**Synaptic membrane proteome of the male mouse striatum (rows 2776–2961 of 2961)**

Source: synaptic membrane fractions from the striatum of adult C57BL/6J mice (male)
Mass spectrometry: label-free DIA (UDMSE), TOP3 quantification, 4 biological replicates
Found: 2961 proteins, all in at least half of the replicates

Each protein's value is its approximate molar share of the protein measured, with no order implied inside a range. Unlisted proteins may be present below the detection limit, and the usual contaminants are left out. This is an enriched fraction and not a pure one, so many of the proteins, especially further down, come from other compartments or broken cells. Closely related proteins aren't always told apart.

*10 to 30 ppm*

| symbol | protein name |
| --- | --- |
| Abca7 | ATP-binding cassette sub-family A member 7 |
| Acin1 | Apoptotic chromatin condensation inducer in the nucleus |
| Actl6b | Actin-like protein 6B |
| Actn3 | Alpha-actinin-3 |
| Akap12 | A-kinase anchor protein 12 |
| Anp32a | Acidic leucine-rich nuclear phosphoprotein 32 family member A |
| Anxa11 | Annexin A11 |
| Apba2 | Amyloid-beta A4 precursor protein-binding family A member 2 |
| Arap2 | Arf-GAP with Rho-GAP domain, ANK repeat and PH domain-containing protein 2 |
| Arfgef1 | Brefeldin A-inhibited guanine nucleotide-exchange protein 1 |
| Arhgef17 | Rho guanine nucleotide exchange factor 17 |
| Baz1b | Tyrosine-protein kinase BAZ1B |
| Brinp3 | BMP/retinoic acid-inducible neural-specific protein 3 |
| Brwd1 | Bromodomain and WD repeat-containing protein 1 |
| Cad | Multifunctional protein CAD |
| Card11 | Caspase recruitment domain-containing protein 11 |
| Ccar1 | Cell division cycle and apoptosis regulator protein 1 |
| Ccnb3 | G2/mitotic-specific cyclin-B3 |
| Cluh | Clustered mitochondria protein homolog |
| Cmya5 | Cardiomyopathy-associated protein 5 |
| Cpne8 | Copine-8 |
| Cpne9 | Copine-9 |
| Crkl | Crk-like protein |
| Ctnna3 | Catenin alpha-3 |
| Dapk1 | Death-associated protein kinase 1 |
| Dcps | m7GpppX diphosphatase |
| Dcx | Neuronal migration protein doublecortin |
| Ddah2 | Putative hydrolase DDAH2 |
| Ddx46 | Probable ATP-dependent RNA helicase DDX46 |
| Dek | Protein DEK |
| Dicer1 | Endoribonuclease Dicer |
| Dmxl1 | DmX-like protein 1 |
| Dner | Delta and Notch-like epidermal growth factor-related receptor |
| Egfr | Epidermal growth factor receptor |
| Eif5a2 | Eukaryotic translation initiation factor 5A-2 |
| Eif5b | Eukaryotic translation initiation factor 5B |
| Eif6 | Eukaryotic translation initiation factor 6 |
| Epg5 | Ectopic P granules protein 5 homolog |
| Esyt1 | Extended synaptotagmin-1 |
| Fam81a | Protein FAM81A |
| Fbxo2 | F-box only protein 2 |
| Fdx2 | Ferredoxin-2, mitochondrial |
| Fhl2 | Four and a half LIM domains protein 2 |
| G3bp2 | Ras GTPase-activating protein-binding protein 2 |
| Gapdhs | Glyceraldehyde-3-phosphate dehydrogenase, testis-specific |
| H1-1 | Histone H1.1 |
| Habp4 | Intracellular hyaluronan-binding protein 4 |
| Hbb-b2 | Hemoglobin subunit beta-2 |
| Hecw1 | E3 ubiquitin-protein ligase HECW1 |
| Ino80 | Chromatin-remodeling ATPase INO80 |
| Isca2 | Iron-sulfur cluster assembly 2 homolog, mitochondrial |
| Kcnb2 | Potassium voltage-gated channel subfamily B member 2 |
| Kcnj3 | G protein-activated inward rectifier potassium channel 1 |
| Kif7 | Kinesin-like protein KIF7 |
| Lamb2 | Laminin subunit beta-2 |
| Lin7a | Protein lin-7 homolog A |
| Lrba | Lipopolysaccharide-responsive and beige-like anchor protein |
| Lrp1b | Low-density lipoprotein receptor-related protein 1B |
| Lrriq1 | Leucine-rich repeat- and IQ domain-containing protein 1 |
| Lyn | Tyrosine-protein kinase Lyn |
| Lzts3 | Leucine zipper putative tumor suppressor 3 |
| Maged1 | Melanoma-associated antigen D1 |
| Magi3 | Membrane-associated guanylate kinase, WW and PDZ domain-containing protein 3 |
| Mark4 | MAP/microtubule affinity-regulating kinase 4 |
| Mia3 | Transport and Golgi organization protein 1 homolog |
| Mpp1 | 55 kDa erythrocyte membrane protein |
| Mtrex | Exosome RNA helicase MTR4 |
| Mybbp1a | Myb-binding protein 1A |
| Myl6 | Myosin light polypeptide 6 |
| Mylk | Myosin light chain kinase, smooth muscle |
| Myo1c | Unconventional myosin-Ic |
| Nek1 | Serine/threonine-protein kinase Nek1 |
| Nfib | Nuclear factor 1 B-type |
| Nherf2 | Na(+)/H(+) exchange regulatory cofactor NHE-RF2 |
| Ninl | Ninein-like protein |
| Nlrc5 | Protein NLRC5 |
| Nol3 | Nucleolar protein 3 |
| Nsfl1c | NSFL1 cofactor p47 |
| Nup188 | Nucleoporin NUP188 |
| Ocrl | Inositol polyphosphate 5-phosphatase OCRL |
| Opalin | Opalin |
| Pacsin2 | Protein kinase C and casein kinase substrate in neurons protein 2 |
| Pacsin3 | Protein kinase C and casein kinase II substrate protein 3 |
| Pakap | PALM2-AKAP2 fusion protein |
| Pde1a | Dual specificity calcium/calmodulin-dependent 3',5'-cyclic nucleotide phosphodiesterase 1A |
| Pds5b | Sister chromatid cohesion protein PDS5 homolog B |
| Pdzrn3 | E3 ubiquitin-protein ligase PDZRN3 |
| Pea15 | Astrocytic phosphoprotein PEA-15 |
| Pex5 | Peroxisomal targeting signal 1 receptor |
| Plch2 | 1-phosphatidylinositol 4,5-bisphosphate phosphodiesterase eta-2 |
| Plcl1 | Inactive phospholipase C-like protein 1 |
| Ppp1r12b | Protein phosphatase 1 regulatory subunit 12B |
| Ppp1r8 | Nuclear inhibitor of protein phosphatase 1 |
| Ppp3cc | Serine/threonine-protein phosphatase 2B catalytic subunit gamma isoform |
| Prps2 | Ribose-phosphate pyrophosphokinase 2 |
| Ptpn13 | Tyrosine-protein phosphatase non-receptor type 13 |
| Ptpn2 | Tyrosine-protein phosphatase non-receptor type 2 |
| Ptprg | Receptor-type tyrosine-protein phosphatase gamma |
| Q8C3W1 | Uncharacterized protein C1orf198 homolog |
| Rac3 | Ras-related C3 botulinum toxin substrate 3 |
| Ralgapb | Ral GTPase-activating protein subunit beta |
| Rbm3 | RNA-binding protein 3 |
| Rbm8a | RNA-binding protein 8A |
| Rcc2 | Protein RCC2 |
| Rcn2 | Reticulocalbin-2 |
| Rnh1 | Ribonuclease inhibitor |
| Robo1 | Roundabout homolog 1 |
| Rplp1 | Large ribosomal subunit protein P1 |
| Rps6ka1 | Ribosomal protein S6 kinase alpha-1 |
| Rps6ka3 | Ribosomal protein S6 kinase alpha-3 |
| S100a1 | Protein S100-A1 |
| S100b | Protein S100-B |
| Sephs1 | Selenide, water dikinase 1 |
| Sf3b1 | Splicing factor 3B subunit 1 |
| Sfn | 14-3-3 protein sigma |
| Sh3gl1 | Endophilin-A2 |
| Sipa1l3 | Signal-induced proliferation-associated 1-like protein 3 |
| Slc12a4 | Solute carrier family 12 member 4 |
| Slc44a1 | Choline transporter-like protein 1 |
| Slc6a5 | Sodium- and chloride-dependent glycine transporter 2 |
| Sms | Spermine synthase |
| Snap29 | Synaptosomal-associated protein 29 |
| Snrnp70 | U1 small nuclear ribonucleoprotein 70 kDa |
| Sparcl1 | SPARC-like protein 1 |
| Spock2 | Testican-2 |
| Srgap1 | SLIT-ROBO Rho GTPase-activating protein 1 |
| Srsf2 | Serine/arginine-rich splicing factor 2 |
| Srsf3 | Serine/arginine-rich splicing factor 3 |
| Stab2 | Stabilin-2 |
| Stam | Signal transducing adapter molecule 1 |
| Svil | Supervillin |
| Tceal5 | Transcription elongation factor A protein-like 5 |
| Tiam1 | Rho guanine nucleotide exchange factor TIAM1 |
| Tmem106b | Transmembrane protein 106B |
| Tmem266 | Transmembrane protein 266 |
| Tnks1bp1 | 182 kDa tankyrase-1-binding protein |
| Top2b | DNA topoisomerase 2-beta |
| Tpd52l2 | Tumor protein D54 |
| Trip12 | E3 ubiquitin-protein ligase TRIP12 |
| Tsc1 | Hamartin |
| Ttbk1 | Tau-tubulin kinase 1 |
| Tubal3 | Tubulin alpha chain-like 3 |
| Txnl1 | Thioredoxin-like protein 1 |
| Unc13b | Protein unc-13 homolog B |
| Unc13c | Protein unc-13 homolog C |
| Wasf3 | Actin-binding protein WASF3 |
| Wdr20 | WD repeat-containing protein 20 |
| Wnk1 | Serine/threonine-protein kinase WNK1 |
| Wwc2 | Protein WWC2 |
| Zfhx3 | Zinc finger homeobox protein 3 |

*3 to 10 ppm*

| symbol | protein name |
| --- | --- |
| Arap1 | Arf-GAP with Rho-GAP domain, ANK repeat and PH domain-containing protein 1 |
| Cdc5l | Cell division cycle 5-like protein |
| Clu | Clusterin |
| Crot | Peroxisomal carnitine O-octanoyltransferase |
| Dhx57 | Putative ATP-dependent RNA helicase DHX57 |
| Git2 | ARF GTPase-activating protein GIT2 |
| Grid2ip | Delphilin |
| Gstm2 | Glutathione S-transferase Mu 2 |
| Helz2 | 3'-5' exoribonuclease HELZ2 |
| Icmt | Protein-S-isoprenylcysteine O-methyltransferase |
| Kcnc1 | Voltage-gated potassium channel KCNC1 |
| Lin7b | Protein lin-7 homolog B |
| Lrrc1 | Leucine-rich repeat-containing protein 1 |
| Nav3 | Neuron navigator 3 |
| Nckap5l | Nck-associated protein 5-like |
| Pbrm1 | Protein polybromo-1 |
| Pfdn5 | Prefoldin subunit 5 |
| Pkn1 | Serine/threonine-protein kinase N1 |
| Plekhd1 | Pleckstrin homology domain-containing family D member 1 |
| Pnpla6 | Patatin-like phospholipase domain-containing protein 6 |
| Ppp2r2d | Serine/threonine-protein phosphatase 2A 55 kDa regulatory subunit B delta isoform |
| Prpf40a | Pre-mRNA-processing factor 40 homolog A |
| Rab11a | Ras-related protein Rab-11A |
| Rab13 | Ras-related protein Rab-13 |
| Rev3l | DNA polymerase zeta catalytic subunit |
| Rida | 2-iminobutanoate/2-iminopropanoate deaminase |
| Sncb | Beta-synuclein |
| Son | Protein SON |
| Sphkap | A-kinase anchor protein SPHKAP |
| Tbc1d4 | TBC1 domain family member 4 |
| Washc2 | WASH complex subunit 2 |
| Znf638 | Zinc finger protein 638 |

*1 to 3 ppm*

| gene | protein name |
| --- | --- |
| Fubp1 | Far upstream element-binding protein 1 |
| Synj2 | Synaptojanin-2 |
| Tubb1 | Tubulin beta-1 chain |

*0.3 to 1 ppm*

| gene | name |
| --- | --- |
| Krt19 | Keratin, type I cytoskeletal 19 |